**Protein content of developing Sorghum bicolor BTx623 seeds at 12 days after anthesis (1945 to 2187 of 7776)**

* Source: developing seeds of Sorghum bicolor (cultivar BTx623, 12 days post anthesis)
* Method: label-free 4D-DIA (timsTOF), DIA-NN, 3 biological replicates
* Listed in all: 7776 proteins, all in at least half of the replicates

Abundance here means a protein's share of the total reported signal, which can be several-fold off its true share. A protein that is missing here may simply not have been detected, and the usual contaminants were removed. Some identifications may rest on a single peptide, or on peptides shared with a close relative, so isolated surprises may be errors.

Rank	Symbol	Protein name	Abundance (ppm)	Found in
1945	SORBI_3005G056600	non-specific serine/threonine protein kinase	83	3/3
1946	SORBI_3001G070000	ADF-H domain-containing protein	83	3/3
1947	SORBI_3001G111500	Phytochrome	83	3/3
1948	SORBI_3009G171400	NADP-dependent oxidoreductase domain-containing protein	83	3/3
1949	SORBI_3003G152000	Peroxidase	83	3/3
1950	SORBI_3003G249700	60S ribosomal protein L18a	83	3/3
1951	SORBI_3008G052000	Amidase domain-containing protein	83	3/3
1952	SORBI_3009G185800	Protein translation factor SUI1 homolog	82	3/3
1953	SORBI_3006G251800	Molybdopterin biosynthesis protein CNX1	82	3/3
1954	SORBI_3001G354600	SAP domain-containing protein	82	3/3
1955	SORBI_3001G534800	AP-2 complex subunit alpha	82	3/3
1956	SORBI_3009G234700	GBF-interacting protein 1 N-terminal domain-containing protein	82	3/3
1957	SORBI_3005G020300	4-coumarate--CoA ligase	82	3/3
1958	SORBI_3003G405500	Mannosyl-oligosaccharide glucosidase	82	3/3
1959	SORBI_3003G109100	Sphingosine-1-phosphate lyase	82	3/3
1960	SORBI_3001G242800	NADP-dependent oxidoreductase domain-containing protein	82	3/3
1961	SORBI_3004G039200	TOG domain-containing protein	82	3/3
1962	SORBI_3010G257100	mitogen-activated protein kinase	82	3/3
1963	SORBI_3010G278300	Prolyl endopeptidase	82	3/3
1964	SORBI_3001G406800	Asparagine synthetase [glutamine-hydrolyzing]	82	3/3
1965	SORBI_3003G290900	glutamate carboxypeptidase II	82	3/3
1966	SORBI_3006G272800	C2 domain-containing protein	82	3/3
1967	SORBI_3002G366400	histone deacetylase	82	3/3
1968	SORBI_3001G381200	EGF-like calcium-binding domain-containing protein	82	3/3
1969	SORBI_3001G540900	Tubulin beta chain	82	3/3
1970	SORBI_3004G034700	DNA damage-binding protein 1	82	3/3
1971	SORBI_3006G089400	Transmembrane CLPTM1 family protein	82	3/3
1972	SORBI_3009G045900	Histidine--tRNA ligase, cytoplasmic	82	3/3
1973	SORBI_3009G149500	DUF1682 family protein	82	3/3
1974	SORBI_3004G066500	Clp R domain-containing protein	82	3/3
1975	SORBI_3004G146500	Sm domain-containing protein	81	3/3
1976	SORBI_3010G236500	Bifunctional inhibitor/plant lipid transfer protein/seed storage helical domain-containing protein	81	3/3
1977	SORBI_3009G148000	C2 domain-containing protein	81	3/3
1978	SORBI_3003G036300	Fe2OG dioxygenase domain-containing protein	81	3/3
1979	SORBI_3003G129900	Isopropylmalate dehydrogenase-like domain-containing protein	81	3/3
1980	SORBI_3007G146600	Conserved oligomeric Golgi complex subunit 3	81	3/3
1981	SORBI_3006G250900	UDP-arabinopyranose mutase	81	3/3
1982	SORBI_3001G196100	SH3 domain-containing protein	81	3/3
1983	SORBI_3006G132300	chitinase	81	3/3
1984	SORBI_3004G359100	DUF760 domain-containing protein	81	3/3
1985	SORBI_3010G041900	Dehydrin	81	3/3
1986	SORBI_3001G495200	Glutathione reductase	81	3/3
1987	SORBI_3003G190600	Vesicle transport v-SNARE N-terminal domain-containing protein	81	3/3
1988	SORBI_3001G073900	malate dehydrogenase	81	3/3
1989	SORBI_3003G152100	Peroxidase	81	3/3
1990	SORBI_3001G058100	PITH domain-containing protein	81	3/3
1991	SORBI_3003G432700	non-specific serine/threonine protein kinase	80	3/3
1992	SORBI_3006G029700	Glycerol-3-phosphate dehydrogenase	80	3/3
1993	SORBI_3009G152700	Fructose-1,6-bisphosphatase, cytosolic	80	3/3
1994	SORBI_3004G268100	ornithine carbamoyltransferase	80	3/3
1995	SORBI_3001G324600	Cystatin domain-containing protein	80	3/3
1996	SORBI_3001G038000	Multiple inositol polyphosphate phosphatase 1	80	3/3
1997	SORBI_3004G220300	Phenylalanine ammonia-lyase	80	3/3
1998	SORBI_3001G281300	Methyltransferase	80	3/3
1999	SORBI_3004G117800	Vacuolar protein sorting-associated protein 29	80	3/3
2000	SORBI_3001G087400	HMA domain-containing protein	80	3/3
2001	SORBI_3010G197000	Stromal processing peptidase, chloroplastic	80	3/3
2002	SORBI_3008G136800	Mitochondrial import inner membrane translocase subunit	80	3/3
2003	SORBI_3002G314300	Adenosine 5'-phosphosulfate reductase	80	3/3
2004	SORBI_3006G270100	allantoinase	80	3/3
2005	SORBI_3004G033200	Uncharacterized protein	80	3/3
2006	SORBI_3002G006600	Alanine aminotransferase 2	80	3/3
2007	SORBI_3007G168200	Peptidyl-prolyl cis-trans isomerase	80	3/3
2008	SORBI_3001G111000	Glutamate decarboxylase	80	3/3
2009	SORBI_3010G221600	HIT domain-containing protein	80	3/3
2010	SORBI_3009G246500	RNA cytidine acetyltransferase	79	3/3
2011	SORBI_3006G244500	Aspergillus nuclease S1	79	3/3
2012	SORBI_3001G103800	Lecithin-cholesterol acyltransferase-like 1	79	3/3
2013	SORBI_3002G268800	ArsA/GET3 Anion-transporting ATPase-like domain-containing protein	79	3/3
2014	SORBI_3003G247200	4a-hydroxytetrahydrobiopterin dehydratase	79	3/3
2015	SORBI_3006G147000	Large ribosomal subunit protein eL14 domain-containing protein	79	3/3
2016	SORBI_3005G115500	Bifunctional dihydrofolate reductase-thymidylate synthase	79	3/3
2017	SORBI_3004G105500	Uncharacterized protein	79	3/3
2018	SORBI_3005G228900	glucan endo-1,3-beta-D-glucosidase	79	3/3
2019	SORBI_3006G232200	t-SNARE coiled-coil homology domain-containing protein	79	3/3
2020	SORBI_3010G175800	Glutathione S-transferase	79	3/3
2021	SORBI_3003G239500	Phospholipase A1	79	3/3
2022	SORBI_3002G275700	Pantothenate kinase 2	79	3/3
2023	SORBI_3004G327200	Rieske domain-containing protein	79	3/3
2024	SORBI_3003G222500	phosphoglucomutase (alpha-D-glucose-1,6-bisphosphate-dependent)	79	3/3
2025	SORBI_3002G304000	Beta-ureidopropionase	79	3/3
2026	SORBI_3004G268000	Soluble inorganic pyrophosphatase	79	3/3
2027	SORBI_3001G477300	GRAM domain-containing protein	79	3/3
2028	SORBI_3006G177000	Cytochrome P450	79	3/3
2029	SORBI_3003G295600	Uncharacterized protein	79	3/3
2030	SORBI_3002G058500	Probable D-2-hydroxyglutarate dehydrogenase, mitochondrial	79	3/3
2031	SORBI_3001G157600	Histone-binding protein RBBP4-like N-terminal domain-containing protein	79	3/3
2032	SORBI_3008G021900	Apyrase	79	3/3
2033	SORBI_3004G321800	Uncharacterized protein	78	3/3
2034	SORBI_3003G117100	Uncharacterized protein	78	3/3
2035	SORBI_3007G117400	Histone deacetylation protein Rxt3	78	3/3
2036	SORBI_3009G060300	Alliinase C-terminal domain-containing protein	78	3/3
2037	SORBI_3001G458400	Beta-glucosidase	78	3/3
2038	SORBI_3010G109300	acylphosphatase	78	3/3
2039	SORBI_3001G393800	Enoyl-CoA hydratase	78	3/3
2040	SORBI_3005G111700	C3H1-type domain-containing protein	78	3/3
2041	SORBI_3003G316850	Secretory carrier-associated membrane protein	78	3/3
2042	SORBI_3007G161700	Uncharacterized protein	78	3/3
2043	SORBI_3004G064300	5'-deoxynucleotidase	78	3/3
2044	SORBI_3003G062800	Carboxypeptidase	78	3/3
2045	SORBI_3010G023800	3-phosphoshikimate 1-carboxyvinyltransferase	78	3/3
2046	SORBI_3001G200500	HMA domain-containing protein	78	3/3
2047	SORBI_3002G152800	Small ribosomal subunit protein cS22	78	3/3
2048	SORBI_3010G225300	Ubiquitin-like domain-containing protein	78	3/3
2049	SORBI_3002G181600	Uncharacterized protein	78	3/3
2050	SORBI_3003G196900	Serine aminopeptidase S33 domain-containing protein	77	3/3
2051	SORBI_3008G057000	SWI/SNF complex subunit SWI3C	77	3/3
2052	SORBI_3006G032100	Prostaglandin E synthase 2	77	3/3
2053	SORBI_3004G133400	Eukaryotic translation initiation factor 4C	77	3/3
2054	SORBI_3002G117700	Glycoside hydrolase family 31 N-terminal domain-containing protein	77	3/3
2055	SORBI_3009G194900	X8 domain-containing protein	77	3/3
2056	SORBI_3003G179100	Pre-mRNA-processing protein 40A	77	3/3
2057	SORBI_3001G418000	UDP-glucose 4,6-dehydratase	77	3/3
2058	SORBI_3001G451300	Nucleoporin Nup133/Nup155-like N-terminal domain-containing protein	77	3/3
2059	SORBI_3003G360900	Cytochrome P450	77	3/3
2060	SORBI_3008G124900	J domain-containing protein	77	3/3
2061	SORBI_3008G057900	L-ascorbate peroxidase	77	3/3
2062	SORBI_3004G314400	UspA domain-containing protein	77	3/3
2063	SORBI_3003G329400	dihydropyrimidinase	77	3/3
2064	SORBI_3003G137100	Protoporphyrinogen oxidase	77	3/3
2065	SORBI_3010G106200	Signal recognition particle 9 kDa protein	77	3/3
2066	SORBI_3004G283600	Uncharacterized protein	77	3/3
2067	SORBI_3004G202300	Eukaryotic translation initiation factor 4B1	77	3/3
2068	SORBI_3008G103700	Protein SPIRAL1-like 3	77	3/3
2069	SORBI_3005G172500	Target of rapamycin complex subunit LST8	77	3/3
2070	SORBI_3004G264900	histidinol-phosphate transaminase	77	3/3
2071	SORBI_3010G263900	Uncharacterized protein	77	3/3
2072	SORBI_3004G349000	Deoxyhypusine hydroxylase	77	3/3
2073	SORBI_3001G222900	RRM domain-containing protein	77	3/3
2074	SORBI_3005G031000	FAD-binding PCMH-type domain-containing protein	77	3/3
2075	SORBI_3008G177900	AAA+ ATPase domain-containing protein	77	3/3
2076	SORBI_3006G180900	Protein EARLY HEADING DATE 2	76	3/3
2077	SORBI_3010G060600	H(+)-exporting diphosphatase	76	3/3
2078	SORBI_3001G251750	NAD(P)H dehydrogenase subunit H	76	3/3
2079	SORBI_3007G068200	starch synthase	76	3/3
2080	SORBI_3008G062500	Glycine cleavage system H protein	76	3/3
2081	LSM1	U6 snRNA-associated Sm-like protein LSm1	76	3/3
2082	SORBI_3001G142100	Guanine nucleotide-binding protein subunit beta	76	3/3
2083	SORBI_3004G274800	WEB family protein	76	3/3
2084	SORBI_3006G196300	Alpha-1,3/1,6-mannosyltransferase ALG2	76	3/3
2085	SORBI_3004G211400	Uncharacterized protein	76	3/3
2086	SORBI_3006G104900	Aldose 1-epimerase	76	3/3
2087	SORBI_3009G217900	Uncharacterized protein	76	3/3
2088	SORBI_3006G080000	DNA/RNA-binding protein Alba-like domain-containing protein	76	3/3
2089	SORBI_3006G148800	Phenylalanine ammonia-lyase	76	3/3
2090	SORBI_3001G199100	Methionine aminopeptidase	76	3/3
2091	SORBI_3006G249700	protein-serine/threonine phosphatase	76	3/3
2092	SORBI_3010G160300	RRM domain-containing protein	75	3/3
2093	SORBI_3007G059900	IST1-like protein	75	3/3
2094	SORBI_3006G028100	Electron transfer flavoprotein subunit beta	75	3/3
2095	SORBI_3003G368500	Protein YIP	75	3/3
2096	SORBI_3001G222200	PPPDE domain-containing protein	75	3/3
2097	SORBI_3009G164500	Coatomer subunit zeta	75	3/3
2098	SORBI_3001G417900	RRM domain-containing protein	75	3/3
2099	SORBI_3004G269800	Methyltransferase type 11 domain-containing protein	75	3/3
2100	SORBI_3003G150000	26S proteasome complex subunit SEM1	75	3/3
2101	SORBI_3007G145000	D-3-phosphoglycerate dehydrogenase	75	3/3
2102	SORBI_3003G138500	Aspartic proteinase	75	3/3
2103	SORBI_3002G312400	Uncharacterized protein	75	3/3
2104	SORBI_3001G373000	Nuclear pore protein	75	3/3
2105	SORBI_3007G160200	Uncharacterized protein	75	3/3
2106	SORBI_3002G386700	GOLD domain-containing protein	75	3/3
2107	SORBI_3009G152600	Soluble inorganic pyrophosphatase	75	3/3
2108	SORBI_3009G162600	AAA+ ATPase domain-containing protein	75	3/3
2109	SORBI_3002G160400	Glucose-1-phosphate adenylyltransferase	75	3/3
2110	SORBI_3008G129400	Cytochrome c oxidase subunit 5C	75	3/3
2111	SORBI_3001G425000	Serine/threonine-protein phosphatase	75	3/3
2112	SORBI_3003G118100	Protein kinase domain-containing protein	74	2/3
2113	SORBI_3002G307600	C2 domain-containing protein	74	3/3
2114	SORBI_3001G478300	VPS37 C-terminal domain-containing protein	74	3/3
2115	SORBI_3009G029600	Glutamate--cysteine ligase	74	3/3
2116	SORBI_3003G363300	AB hydrolase-1 domain-containing protein	74	3/3
2117	SORBI_3001G427700	anthranilate synthase	74	3/3
2118	SORBI_3004G028400	DM2 domain-containing protein	74	3/3
2119	SORBI_3003G054100	Uncharacterized protein	74	3/3
2120	SORBI_3001G049400	Serine/threonine-protein phosphatase	74	3/3
2121	SORBI_3004G095300	RRM domain-containing protein	74	3/3
2122	SORBI_3001G405900	RanBD1 domain-containing protein	74	3/3
2123	SORBI_3009G182600	Transcription elongation factor spt6	74	3/3
2124	SORBI_3004G211100	La protein 1	74	3/3
2125	SORBI_3001G170100	Uncharacterized protein	74	3/3
2126	SORBI_3004G216400	WPP domain-containing protein	74	3/3
2127	SORBI_3010G154700	Uncharacterized protein	74	3/3
2128	SORBI_3001G382800	ABC transporter domain-containing protein	74	3/3
2129	SORBI_3003G218900	GDSL esterase/lipase	74	3/3
2130	SORBI_3002G301700	Amidase domain-containing protein	74	3/3
2131	SR32	Arginine/serine-rich splicing factor SR32 transcript I	74	3/3
2132	SORBI_3007G184600	60S ribosomal protein L38	74	3/3
2133	SORBI_3003G123000	Splicing factor 3A subunit 1	74	3/3
2134	SORBI_3001G367800	Mitochondrial fission 1 protein	74	3/3
2135	SORBI_3006G178400	L-ascorbate oxidase	74	3/3
2136	SORBI_3006G187500	TatD related DNase	74	3/3
2137	SORBI_3002G187300	RNA ligase/cyclic nucleotide phosphodiesterase family protein	74	3/3
2138	SORBI_3006G112600	indole-3-glycerol-phosphate synthase	74	3/3
2139	SORBI_3004G306400	UspA domain-containing protein	73	3/3
2140	SORBI_3010G125700	Proteasome activator subunit 4	73	3/3
2141	SORBI_3010G010900	Major facilitator superfamily (MFS) profile domain-containing protein	73	3/3
2142	SORBI_3009G084900	ER membrane protein complex subunit 1	73	3/3
2143	SORBI_3007G183700	HTH La-type RNA-binding domain-containing protein	73	3/3
2144	SORBI_3003G409400	Uncharacterized protein	73	3/3
2145	SORBI_3007G060700	DNA/pantothenate metabolism flavoprotein C-terminal domain-containing protein	73	3/3
2146	12	Obtusifoliol 14-alpha demethylase	73	3/3
2147	SORBI_3001G113800	non-specific serine/threonine protein kinase	73	3/3
2148	SORBI_3008G160000	Uncharacterized protein	73	3/3
2149	SORBI_3005G184200	Anaphase-promoting complex subunit 4-like WD40 domain-containing protein	73	3/3
2150	SORBI_3007G182500	BZIP domain-containing protein	73	3/3
2151	SORBI_3003G125332	SUN domain-containing protein	73	3/3
2152	SORBI_3010G221400	Core Histone H2A/H2B/H3 domain-containing protein	73	3/3
2153	SORBI_3002G390900	Dipeptidylpeptidase IV N-terminal domain-containing protein	73	3/3
2154	SORBI_3003G187400	RNA helicase	73	3/3
2155	SORBI_3009G211900	Uncharacterized protein	73	3/3
2156	SORBI_3001G044800	galactinol--sucrose galactosyltransferase	73	3/3
2157	SORBI_3007G061000	Uncharacterized protein	73	3/3
2158	SORBI_3006G109700	UBX domain-containing protein	73	3/3
2159	SORBI_3004G224100	Uncharacterized protein	73	3/3
2160	SORBI_3001G529700	Subtilisin-like protease	73	3/3
2161	SORBI_3008G037800	ACT domain-containing protein ACR	73	3/3
2162	SORBI_3002G176400	DC-UbP/UBTD2 N-terminal domain-containing protein	73	3/3
2163	SORBI_3001G435800	EF-hand domain-containing protein	72	3/3
2164	SORBI_3004G264300	Protein CROWDED NUCLEI 1	72	3/3
2165	SORBI_3010G176500	DUF7906 domain-containing protein	72	3/3
2166	SORBI_3004G344100	GDSL esterase/lipase	72	3/3
2167	SORBI_3005G162500	ubiquitinyl hydrolase 1	72	3/3
2168	SORBI_3001G102500	4-hydroxy-3-methylbut-2-enyl diphosphate reductase	72	3/3
2169	SORBI_3004G088400	Arf-GAP domain-containing protein	72	3/3
2170	SORBI_3002G034100	ATP-grasp domain-containing protein	72	3/3
2171	SORBI_3003G363800	Ribosomal protein	72	3/3
2172	SORBI_3002G121100	Carboxypeptidase	72	3/3
2173	SORBI_3001G025000	FACT complex subunit	72	3/3
2174	SORBI_3001G300400	Uncharacterized protein	72	3/3
2175	SORBI_3004G282700	RmlD-like substrate binding domain-containing protein	72	3/3
2176	SORBI_3001G077500	Proteasome assembly chaperone 2	72	3/3
2177	SORBI_3001G535500	Folylpolyglutamate synthase	72	3/3
2178	SORBI_3002G121900	K Homology domain-containing protein	72	3/3
2179	SORBI_3010G104900	EF-hand domain-containing protein	72	3/3
2180	SORBI_3007G157300	NAD(P)-binding domain-containing protein	72	3/3
2181	SORBI_3002G045100	Small nuclear ribonucleoprotein-associated protein	72	3/3
2182	SORBI_3001G049200	4-coumarate--CoA ligase	72	3/3
2183	SORBI_3001G429600	Importin N-terminal domain-containing protein	71	3/3
2184	SORBI_3006G216600	Ribosomal protein L3	71	3/3
2185	SORBI_3007G157900	Alpha/beta hydrolase fold-3 domain-containing protein	71	3/3
2186	SORBI_3010G190800	Alpha-L-arabinofuranosidase B arabinose-binding domain-containing protein	71	3/3
2187	SORBI_3002G249000	AT-hook motif nuclear-localized protein	71	3/3